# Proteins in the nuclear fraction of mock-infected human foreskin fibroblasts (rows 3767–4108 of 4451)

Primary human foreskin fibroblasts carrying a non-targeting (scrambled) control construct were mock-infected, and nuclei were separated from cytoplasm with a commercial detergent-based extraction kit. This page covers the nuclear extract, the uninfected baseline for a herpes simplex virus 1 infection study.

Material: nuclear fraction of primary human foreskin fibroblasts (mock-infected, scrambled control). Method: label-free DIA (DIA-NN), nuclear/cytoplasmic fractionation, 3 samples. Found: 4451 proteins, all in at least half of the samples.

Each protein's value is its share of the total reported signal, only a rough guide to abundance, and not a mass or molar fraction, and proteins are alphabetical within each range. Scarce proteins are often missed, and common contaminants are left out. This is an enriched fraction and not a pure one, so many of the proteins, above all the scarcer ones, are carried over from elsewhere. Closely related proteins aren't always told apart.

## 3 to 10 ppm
symbol	annotated_in
ABCB6	cell membrane and mitochondrion
ACAA1	peroxisome
ACACA	cytoplasm and cytosol
ADAM17	cell membrane
AFDN	cell junction and adherens junction
AFG2B	cytoplasm and cytoskeleton
AGL	cytoplasm
AGO1	cytoplasm and p-body
AGO3	cytoplasm and p-body
AGPS	peroxisome
AK3	mitochondrion
ALCAM	cell membrane and cell projection
ALDH16A1	
ANKLE2	endoplasmic reticulum
ANKRD17/ANKHD1	cytoplasm and nucleus
ANTXR2	cell membrane and endoplasmic reticulum
ANXA7	
APOL2	cytoplasm
APP	cell membrane and membrane
ARHGEF1	cytoplasm and membrane
ARHGEF7	cell junction and focal adhesion
ARIH1	cytoplasm and nucleus
ASCC2	nucleus
ASF1B	nucleus and cytoplasm
ATG2B	preautophagosomal structure membrane and lipid droplet
ATG9A	preautophagosomal structure membrane and cytoplasmic vesicle
ATP11B	recycling endosome membrane and early endosome
ATP2A3	nucleus and endoplasmic reticulum
ATXN10	cytoplasm and perinuclear region
BET1L	Golgi
BICRA	nucleus
BIRC5	cytoplasm and nucleus
BLVRA	cytoplasm and cytosol
BNC2	nucleus
BRCC3	nucleus and cytoplasm
BTF3L4	
BZW2	cytoplasm
CAAP1	
CAPG	nucleus and cytoplasm
CD276	membrane
CDCA5	nucleus and chromosome
CDK12	nucleus
CENATAC	cytoplasm and cytoskeleton
CENPN	nucleus and chromosome
CFDP1	chromosome and centromere
CHD9	cytoplasm and nucleus
CHMP5	cytoplasm and cytosol
CKAP2	cytoplasm and cytoskeleton
CLCN3	early endosome membrane and late endosome membrane
CLP1	nucleus
CMAS	nucleus
CNOT4	cytoplasm and nucleus
CNPY2	endoplasmic reticulum
CNRIP1	
COL15A1	secreted and extracellular space
COL4A1	secreted and extracellular space
COPS7B	cytoplasm and nucleus
CPAP	cytoplasm and cytoskeleton
CPNE1	nucleus and cytoplasm
CYFIP2	cytoplasm and nucleus
CYTH3	cytoplasm and cytosol
DCTD	
DHX36	nucleus and cytoplasm
DHX57	
DIAPH3	cytoplasm and nucleus
DNAAF10	dynein axonemal particle
DNAJC2	nucleus and cytoplasm
DNAJC7	cytoplasm and nucleus
DOCK10	nucleus and cytoplasm
DOLK	endoplasmic reticulum
DRG2	nucleus and cytoplasm
ECSIT	cytoplasm and nucleus
EIF4ENIF1	cytoplasm and p-body
ENO3	cytoplasm
ERCC4	nucleus and chromosome
ERLEC1	endoplasmic reticulum
ETS1	nucleus and cytoplasm
EXOC4	midbody and midbody ring
FADS1	endoplasmic reticulum and mitochondrion
FAM234A	membrane
FAS	cell membrane and membrane raft
FBXO28	chromosome and centromere
FDPS	cytoplasm
FGF1	secreted and cytoplasm
FGFR1	cell membrane and nucleus
FIS1	mitochondrion and peroxisome
FKBP4	cytoplasm and cytosol
FMN2	cytoplasm and cytoskeleton
FOXK1	nucleus and cytoplasm
GADD45GIP1	mitochondrion and nucleus
GCC2	cytoplasm and Golgi
GNL1	
GPATCH1	
GPR180	membrane
GRHPR	
GSPT1/GSPT2	
GSS	
GSTK1	peroxisome
GTF2H2/GTF2H2C	nucleus
GXYLT1	membrane
HECTD3	cytoplasm and perinuclear region
HS1BP3	
HSPA14	cytoplasm and cytosol
HSPBP1	
IDE	cytoplasm and cytosol
IDH2	mitochondrion
IFITM2	cell membrane and lysosome
IGF1R	cell membrane
IGSF8	cell membrane
ILVBL	endoplasmic reticulum
IPO4	cytoplasm and nucleus
IQSEC1	cytoplasm and nucleus
ITGA4	membrane
ITSN2	cytoplasm
KAT8	nucleus and chromosome
KDM3B	nucleus
KIF20A	Golgi and cytoplasm
KLHL15	nucleus
L1CAM	cell membrane and cell projection
LANCL2	nucleus and cytoplasm
LDLR	cell membrane and membrane
LENG1	
LENG8	
LNPK	endoplasmic reticulum
LRCH4	cell membrane
LRRFIP1	nucleus and cytoplasm
LUC7L3	nucleus
LYPLA1	cytoplasm and cell membrane
LYPLA2	cytoplasm
MACO1	nucleus and cell projection
MANEA	Golgi
MAOA	mitochondrion
MAP2K1	cytoplasm and cytoskeleton
MAPRE1	cytoplasm and cytoskeleton
MAX	nucleus and cell projection
MBD1	nucleus and chromosome
MCUB	mitochondrion
MFSD8	endosome membrane and lysosome
MGLL	cytoplasm and cytosol
MIB1	cytoplasm and cytoskeleton
MIER2	nucleus
MINK1	cytoplasm and postsynaptic density
MLST8	lysosome and cytoplasm
MMS19	nucleus and cytoplasm
MON1B	
MORC2	nucleus and cytoplasm
MRPL1	mitochondrion
MRPL17	mitochondrion
MRPL19	mitochondrion
MRPL21	mitochondrion
MRPL28	mitochondrion
MRPL34	mitochondrion
MRPL39	mitochondrion
MRPL4	mitochondrion
MRPL40	mitochondrion
MRPL46	mitochondrion
MRPL49	mitochondrion
MRPL50	mitochondrion
MRPS2	mitochondrion
MRPS23	mitochondrion
MRPS28	mitochondrion
MRPS31	mitochondrion
MSL1	nucleus and nucleoplasm
MTFR1L	mitochondrion
MTPAP	cytoplasm and mitochondrion
NAA50	cytoplasm and nucleus
NAMPT	nucleus and cytoplasm
NCKIPSD	nucleus
NDST1	Golgi
NDUFAF2	mitochondrion
NDUFB1	mitochondrion
NEDD1	cytoplasm and cytoskeleton
NEDD4	cytoplasm and nucleus
NEK7	nucleus and cytoplasm
NIPSNAP1	mitochondrion
NME7	cytoplasm and cytoskeleton
NPR2	cell membrane
NRG1	cell membrane and secreted
NSUN2	nucleus and nucleolus
NT5DC2	cytoplasm
NTPCR	
NUCB2	Golgi and membrane
NUDT5	nucleus
OCRL	cytoplasmic vesicle and phagosome membrane
ORC3	nucleus and chromosome
OTUB1	cytoplasm
PBDC1	
PCDH18	cell membrane
PDCD10	cytoplasm and Golgi
PDCD6	endoplasmic reticulum and cytoplasmic vesicle
PDP1	mitochondrion
PEA15	cytoplasm
PELO	cytoplasm
PFAS	cytoplasm
PFDN6	
PGM1	cytoplasm
PHF12	nucleus
PHF21A	nucleus
PI4K2B	cytoplasm and cytosol
PIGK	endoplasmic reticulum
PIGS	endoplasmic reticulum
PIGU	endoplasmic reticulum
PIP4K2C	endoplasmic reticulum and cytoplasm
PKP1	cell junction and desmosome
PLSCR3	mitochondrion and nucleus
PLXNA3/PLXNA1	cell membrane
PMPCA	mitochondrion
PNPT1	cytoplasm and mitochondrion
POC5	cytoplasm and cytoskeleton
POF1B	cell junction and tight junction
POGLUT3	endoplasmic reticulum
POLR3B	nucleus and cytoplasm
POLRMT	mitochondrion
PPA2	mitochondrion
PPFIA1	cytoplasm and cell cortex
PPIC	cytoplasm
PPP1R7	nucleus
PPP2R5C	nucleus and chromosome
PPP4R1	
PPP4R2	cytoplasm and cytoskeleton
PRKACB	cytoplasm and cell membrane
PRKCA	cytoplasm and cell membrane
PRR12	nucleus and postsynaptic density
PSME3IP1	nucleus
PTGES2	Golgi and cytoplasm
PTP4A1	cell membrane and early endosome
PTPN2	endoplasmic reticulum and nucleus
PTPN23	nucleus and cytoplasm
PTPRK	cell junction and adherens junction
PTRH2	mitochondrion
PTX3	secreted
RALBP1	cell membrane and cytoplasm
RALGPS2	cytoplasm and cell membrane
RASAL2	
RBM27	cytoplasm and nucleus
RCC2	nucleus and nucleolus
RDH11	endoplasmic reticulum
RELA	nucleus and cytoplasm
RETREG3	endoplasmic reticulum
RGP1	cytoplasm and cytosol
RHOJ	cell membrane
RIC1	cytoplasm and cytosol
RIOX2	nucleus and nucleolus
RNF214	
RPAP3	
RPP25	nucleus and nucleolus
RTF2	chromosome
SACS	cytoplasm
SAR1B	endoplasmic reticulum and Golgi
SCAMP2	Golgi and recycling endosome membrane
SCPEP1	secreted
SCYL2	cytoplasmic vesicle and clathrin-coated vesicle
SEC24A	cytoplasmic vesicle and copii-coated vesicle membrane
SELENOI	endoplasmic reticulum
SERF2	
SERPING1	secreted
SGO2	nucleus and chromosome
SGPL1	endoplasmic reticulum
SHCBP1	midbody and cytoplasm
SKIC2	nucleus and cytoplasm
SLC25A51	mitochondrion
SLC27A4	endoplasmic reticulum
SLC29A1	basolateral cell membrane and apical cell membrane
SLC35B3	Golgi
SLC5A6	cell membrane and apical cell membrane
SLC7A6	cell membrane
SMC1B	nucleus and chromosome
SMG1	nucleus and cytoplasm
SMURF2	nucleus and cytoplasm
SNAP29	cytoplasm and Golgi
SNX12	membrane
SNX8	early endosome membrane
SPG21	cytoplasm and cytosol
SPTLC2	endoplasmic reticulum
SRD5A3	endoplasmic reticulum
SREK1	nucleus
SS18	nucleus
STAT3	cytoplasm and nucleus
STRN	cytoplasm and membrane
STRN3	cytoplasm and membrane
STX16	Golgi and cytoplasm
TAMM41	mitochondrion
TCTN1	cytoplasm and cytoskeleton
TERF1	nucleus and cytoplasm
TEX2	endoplasmic reticulum and nucleus
TFAP2C	nucleus
TGOLN2	cell membrane and Golgi
THBS2	
TIMM29	mitochondrion
TIMM44	mitochondrion
TIMM50	mitochondrion and nucleus
TMEM126B	mitochondrion
TMEM135	mitochondrion and peroxisome
TMEM26	membrane
TMEM70	mitochondrion
TMEM97	rough endoplasmic reticulum membrane and nucleus
TMT1A	lipid droplet and endoplasmic reticulum
TNPO3	nucleus and cytoplasm
TOMM7	mitochondrion
TOR1AIP2	endoplasmic reticulum and nucleus
TRMT2A	cytoplasm and cytosol
TRMT61A	nucleus
TSPYL2	nucleus and cytoplasm
TUBA8	cytoplasm and cytoskeleton
TUBGCP3	cytoplasm and cytoskeleton
TXLNG	nucleus and cytoplasm
TXNRD1	cytoplasm and nucleus
TYMS	nucleus and cytoplasm
UAP1	cytoplasm and cytosol
UBA2	cytoplasm and nucleus
UBE2F	
UBL3	cell membrane
UBL4A	cytoplasm and cytosol
UBQLN1	cytoplasm and nucleus
UBXN1	cytoplasm
UBXN4	endoplasmic reticulum and nucleus
UGCG	Golgi
UNC93B1	endoplasmic reticulum and endosome
USP11	nucleus and cytoplasm
USP34	
USP8	cytoplasm and nucleus
UST	Golgi
VBP1	cytoplasm and nucleus
WASHC2A/WASHC2C	early endosome membrane and cell membrane
WASHC4	early endosome
WASL	cytoplasm and cytoskeleton
WBP4	nucleus
WDR20	cytoplasm and nucleus
WDR59	lysosome
WDR6	cytoplasm
XPO7	cytoplasm and nucleus
XPOT	nucleus and cytoplasm
XRN1	cytoplasm
YIPF3	cell membrane and cytoplasm
ZHX1	nucleus
ZNF217	nucleus
ZNF385A	cytoplasm and nucleus
ZNF521	nucleus
ZNF639	nucleus
ZRANB2	nucleus
ZW10	cytoplasm and endoplasmic reticulum
ZYG11B	cytoplasm